Protein content of human MCF-7 breast cancer mammospheres (1 to 437 of 6121)

MCF-7 is an estrogen receptor-positive luminal breast cancer cell line. Here the cells were grown as floating spheres (mammospheres) in ultralow-attachment plates in serum-free medium with B-27 and EGF, a culture that enriches stem-like cancer cells. The spheres were carried into a second generation and analysed as whole-cell extracts, without further treatment.

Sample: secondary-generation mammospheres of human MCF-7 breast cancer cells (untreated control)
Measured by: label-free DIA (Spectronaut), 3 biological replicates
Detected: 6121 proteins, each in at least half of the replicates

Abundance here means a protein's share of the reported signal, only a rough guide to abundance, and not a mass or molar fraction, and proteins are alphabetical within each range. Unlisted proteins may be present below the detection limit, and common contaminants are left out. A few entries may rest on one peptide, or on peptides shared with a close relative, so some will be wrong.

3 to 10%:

KRT8

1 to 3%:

HSP90AA1
PTMA

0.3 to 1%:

ACLY
AHCY
BASP1
CLIC1
CLTC
EEF1G
EEF2
G6PD
GAPDH
GSTM3
H1-2
H1-4
H4C1
HSP90AB1
KRT19
LGALS1
PEBP1
PGK1
PPIA
PRDX2
PRDX6
PREP
PTMS
RPS14
S100A11
S100A6
TFF1
TKT
TPI1
TUBB4B

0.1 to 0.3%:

ABCB6
ACAT2
ADIRF
AHNAK
ALDH6A1
ANP32B
ANXA6
ANXA7
ARPC5
ASS1
ATIC
ATP1A1
ATP2A3
ATP5F1A
ATP5F1C
BANF1
BCAP31
BLOC1S2
BLVRA
C1QBP
CAD
CAND1
CAPN1
CAPZA1
CCT4
CCT6A
CCT8
CDC42
CORO1B
CSE1L
CSTB
CTTN
CYC1
CYCS
DHX9
DLST
ECHS1
EEF1A2
EEF1B2
EIF4A3
ENTPD8
ERH
ERP29
ETFB
EZR
FASN
FKBP3
FKBP4
GLO1
GOT2
GSTO1
H1-5
H2BC12/H2BC12L/H2BC5/…
HDGF
HK1
HNRNPF
HSPA1A/HSPA1B
IDH1
IDH2
LDHA
LINC00208
LMAN2
LRRC59
MDH2
MIEN1
MIF
NHERF1
NME1
OAT
OPLAH
PA2G4
PCBP1
PCNA
PDCD6IP
PDIA6
PFKL
PGAM1
PI4KB
POTEF
PRDX3
PRDX5
PREX1
PRKCSH
PSAP
PSAT1
PSMA5
PSMB1
PYM1
RAB34
RNH1
RPL10A
RPL12
RPL13
RPL14
RPL19
RPL24
RPL32
RPL34
RPL35
RPL35A
RPL6
RPL7
RPS12
RPS13
RPS18
RPS23
RPS25
RPS4X
RPS9
S100A13
S100A14
S100A16
SEC22B
SELENBP1
SFN
SFPQ
SHMT2
SLC25A1
SLC25A24
SLC25A5
SLC7A5
SND1
SNRPD3
STIP1
SUB1
TBCA
TMSB10
TUFM
TXN
UBA1
UGDH
UQCRC1
VDAC1
XRCC5
YWHAB
YWHAE
YWHAG

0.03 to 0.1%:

AACS
ABHD11
ACAA2
ACADVL
ACTN4
ADH5
AHCYL1
AK1
AK3
ALDH18A1
ALDH4A1
ALDH9A1
ANKS1B
AP1B1
AP1G1
AP3B1
APEH
APMAP
ARF6
ARL3
ARMT1
ASNS
ATP5F1B
ATP5F1D
ATP5F1E/ATP5F1EP2
ATP5IF1
ATP5ME
ATP5PD
ATP5PO
ATP6V1A
BAG3
BET1L
BRK1
BUB3
CACYBP
CALU
CAT
CBX3
CCT7
CD9
CELSR2
CHPF
CHTOP
CIRBP
CKAP5
CLTB
CMBL
CNDP2
COPB1
COPG1
COTL1
COX4I1
COX5B
COX6B1
COX6C
CPNE3
CPS1
CPT1A
CRABP2
DAD1
DBI
DCTPP1
DDX17
DDX6
DECR1
DHX15
DNAJA1
DNAJA2
DNPH1
DPM3
DSP
DYNLL2
ECH1
EDC4
EIF2S1
EIF2S2
EIF3A
EIF3B
EIF3F
EIF4B
EIF5
ELAPOR1
EPRS1
ERGIC1
ESYT1
FAM136A
FARSB
FAU
GANAB
GART
GCN1
GDI1
GDI2
GEMIN5
GET3
GLOD4
GLRX3
GMPS
GOT1
GPD2
GRB2
GRPEL1
GSN
GTF3C4
H1-0
H1-10
H1-3
HMGB1
HMGB2
HMGCS1
HNRNPAB
HPRT1
HSPA4
ILF3
KARS1
KATNAL2
LETM1
LMAN1
LTA4H
LXN
MAGED2
MAPRE1
MARCKS
MARCKSL1
MAT2A
MAVS
MCM3
MCM6
MCM7
ME1
MGST2
MT-ATP6
MTCH2
MVD
MYCBP2
MYH9
NANS
NARS1
NOL3
NPEPL1
NPEPPS
NSF
NUCKS1
NUDC
NUP210
OLA1
PABPN1
PAK2
PCBD1
PDAP1
PDCD6
PFDN2
PGAM5
PGD
PGM2
PGP
PGRMC1
PHKA1
PLCG1
PMVK
PODXL
POR
PPA1
PPA2
PRKDC
PSMA3
PSMB2
PSMB4
PSMB5
PSMB6
PSMC1
PSMC2
PSMC4
PSMD11
PSMD12
PSMD14
PSMD2
PSMD3
PSMD6
PSME1
PSME2
PYCARD
QPRT
RAB10
RAB14
RAB1B
RAB21
RAC1
RAD23B
RARS1
RBX1
RCC2
REEP5
RPL26
RPL29
RPL30
RPL36
RPL36AL
RPL38
RPL39/RPL39P5
RPLP1
RPLP2
RPN1
RPN2
RPS19
RPS21
RPS24
RPS27
RPS28
RPS7
RPS8
RPSA
RTCB
RTN3
SCD
SCP2
SERBP1
SERF2
SF3B1
SF3B3
SFXN1
SH3BGRL
SH3BGRL3
SHPRH
SLC25A13
SLC25A6
SNRNP70
SOD1
SORT1
SRP68
SRP9
SRSF1
SRSF2
SSB
STT3A
STT3B
SULT2B1
SUMO2
TACO1
TARS1
THEM6
TM9SF2
TMED9
TMEM258
TMSB4X
TOMM70
TOP1
TRIM28
TUBA4B
TXNDC5
U2AF2
UAP1L1
UBE2M
UQCR10
UQCRH
UQCRQ
USP5
VAPA
VAPB
VBP1
VCL
VPS29
VPS35
WDR1
WDR76
XRCC6
ZCCHC4

Keratins 8 and 19 sit near the top alongside glycolytic enzymes, chaperones, histones and ribosomal proteins, as expected for a luminal epithelial line. Trefoil factor 1 (TFF1), a classic estrogen-responsive secreted protein of MCF-7 cells, is among the more abundant proteins. Actin-like entries such as ACTBL2 and POTEF probably draw on peptides shared with ordinary actins.